Lipids in human A549 cells infected with Rickettsia parkeri (reversed-phase, negative mode) (rows 1–216 of 433)

Human A549 lung adenocarcinoma cells were infected with the obligate intracellular bacterium Rickettsia parkeri and cultured for four days at 33 °C. Lipids were extracted in methanol and measured by reversed-phase chromatography with negative-mode mass spectrometry.

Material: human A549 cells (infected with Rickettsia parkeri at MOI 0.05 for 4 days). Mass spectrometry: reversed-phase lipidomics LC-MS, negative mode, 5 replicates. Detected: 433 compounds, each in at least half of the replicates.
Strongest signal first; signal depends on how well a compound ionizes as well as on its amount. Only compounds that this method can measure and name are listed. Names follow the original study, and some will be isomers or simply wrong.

• PI 18:0_20:3
• PI 18:0_18:2
• PS 18:0_20:3
• FA 18:0
• PI 18:1_22:3
• PE O-16:1_20:4
• FA 18:1
• ST 27:1;O;S
• PS 18:1_18:1
• PI 18:0_20:4
• PE 18:0_20:4
• PC 16:0_18:1
• PS 18:0_18:1
• FA 20:3
• PS 18:0_16:1
• FA 16:0
• PE 18:0_18:1
• PE O-16:1_18:2
• PG 18:1_22:6
• PE O-16:1_18:1
• PI 18:1_20:3
• PE O-18:1_20:4
• PC 16:0_16:1
• SM 18:1;O2/16:0
• PG O-16:0_16:0
• PS 18:0_17:1
• CL 16:1_18:1_16:1_18:1
• PE O-16:1_20:3
• PI 16:0_20:3
• PC 14:0_18:1
• PE O-18:2_20:4
• PG 18:1_18:1
• CL 16:1_18:1_18:1_18:1
• PE 16:0_18:1
• Cer 18:1;O2/16:0
• PC 18:1_18:1
• PG 16:0_18:1
• PI 18:1_20:4
• PE 18:1_18:1
• PE O-16:0_20:4
• SM 42:1;2O
• PE 18:0_20:3
• PG 22:6_22:6
• PC 18:0_18:1
• PE O-16:1_22:6
• PC 16:0_18:2
• PE O-18:1_20:3
• PI O-18:0_20:4
• PE 16:0_20:3
• PC O-16:0_18:1
• PI 18:1_19:1
• Cer 18:1;O2/24:0
• PE O-18:1_18:1
• PC 16:1_18:1
• SM 42:2;2O
• CL 16:1_18:1_18:1_18:2
• PI 18:0_18:1
• CL 16:1_16:1_16:1_18:1
• FA 20:4
• Cer 18:1;O2/24:1
• PS 18:0_22:5
• PI 16:1_18:1
• PG 18:1_18:2
• PC 16:0_16:0
• PI 16:0_20:4
• PI 18:1_18:1
• FA 14:0
• PS 16:0_18:1
• PE 18:1_20:4
• PG 16:1_18:1
• LPE O-16:1
• PS 18:1_19:1
• PE 18:0_22:6
• PC O-16:0_16:1
• PS 18:0_20:4
• PE O-16:1_22:5
• PI O-18:1_18:1
• PC 14:0_16:1
• PI 19:0_20:4
• CL 16:1_18:1_16:1_18:2
• PE O-18:2_18:1
• PI 16:0_18:1
• PI 18:0_22:3
• PE O-16:1_20:5
• PI 18:0_22:5
• PE O-16:2_20:4
• PC 14:0_16:0
• CL 18:1_18:1_18:1_18:1
• PI 18:0_20:2
• PE 16:1_18:1
• FA 20:1
• SM 32:1;O2
• PE O-18:2_20:3
• PG 18:2_22:6
• CL 18:1_18:1_18:1_18:2
• PC O-16:0_16:0
• PG 18:1_20:2
• LPE 18:0
• LPE O-18:1
• CL 16:0_18:1_16:1_18:1
• SM 14:2;O2/20:0
• PS 16:0_16:1
• PG 16:0_22:6
• PS 16:1_18:1
• PE O-18:1_22:6
• PE 16:0_20:4
• PC 16:1_16:1
• PG 16:1_22:6
• PE O-16:1_22:3
• CL 14:0_18:1_16:1_18:1
• FA 16:1
• PE 18:0_16:1
• PG 22:5_22:6
• PI 18:0_20:5
• PE O-16:1_18:3
• PG 18:1_20:3
• FA 18:2
• FA 20:2
• FA 22:3
• FA 24:1
• PG 18:1_22:5
• PG 20:2_22:6
• PE O-18:1_22:3
• PG 18:0_18:1
• PE O-18:1_22:5
• PE O-16:1_16:1
• PC 14:0_14:0
• PE 18:1_20:3
• PC O-16:1_18:1
• PC O-18:0_18:1
• CL 18:1_18:2_18:1_18:2
• PA 16:0_18:1
• PG O-16:1_16:0
• PC 18:1_18:2
• PC O-18:1_18:1
• LPE O-20:1
• PE 18:1_18:2
• PE 16:0_16:1
• PE O-16:1_22:1
• CL 16:1_18:1_18:2_18:2
• PE 18:0_20:5
• FA 26:1
• PE 18:1_20:1
• LPI 18:0
• PI 16:0_18:2
• CL 16:1_18:1_17:1_18:1
• PS 18:0_22:4
• Cer 18:1;O2/22:0
• CL 16:0_18:1_18:1_18:1
• PI 16:0_16:1
• PE O-18:2_22:6
• PE 24:0_18:1
• PE 16:0_18:0
• PE O-18:0_20:4
• PC O-16:0_20:4
• PE 18:2_18:2
• PG 14:0_18:1
• CL 14:0_16:1_16:1_18:1
• PC O-18:0_16:0
• SM 41:1;2O
• PE 18:1_24:1
• PE O-16:1_22:2
• PC 16:0_18:0
• PI 16:0_18:3
• CL 16:0_18:1_16:0_18:1
• PE 18:1_18:3
• PE 18:1_22:1
• PC 16:1_18:2
• PG 20:1_22:6
• PG 20:3_22:6
• PI 18:0_22:6
• PS 22:0_18:1
• PG 18:1_20:4
• PC O-16:1_16:1
• PE 18:0_20:1
• LPE 20:4
• Cer 18:2;O2/24:0
• SM 44:2;2O
• Cer 18:2;O2/24:1
• PC O-16:0_14:0
• PG 16:1_18:2
• PE O-18:1_22:4
• PG 16:1_16:1
• PE 17:1_18:1
• Cer 18:1;O2/26:1
• PE O-17:1_20:4
• SM 42:1;3O
• PG 18:0_18:2
• PE 22:0_18:1
• FA 22:4
• PS 18:0_22:3
• FA 22:1
• PE O-16:0_18:1
• PE 24:0_16:1
• SM 18:0;O2/16:0
• CL 16:1_16:1_16:1_16:1
• PG 18:2_18:2
• PS 18:1_24:1
• Cer 18:0;O2/16:0
• PI 16:1_16:1
• PE O-18:2_22:3
• Cer 18:2;2O/16:0
• PE 24:0_20:4
• PC O-18:2_18:1
• CL 16:1_17:1_17:1_17:1
• CL 17:1_18:1_18:1_18:1
• Cer 18:1;O2/23:0
• PC O-16:0_22:1
• FA 22:2
• PI 20:1_20:4
• PG 20:2_20:3
• PE 18:0_22:3
• PE O-17:1_22:6
• LPE 16:0
• FA 24:2
• LPE 18:1

Stearoyl-containing phosphatidylinositols, phosphatidylserines, free fatty acids and plasmalogen phosphatidylethanolamines dominate, much as in uninfected A549 cells. Several ether-linked phosphatidylglycerols, such as PG O-16:0_16:0, are listed here but were not detected in uninfected cells; the extract contains both host and bacterial lipids, so their origin is uncertain.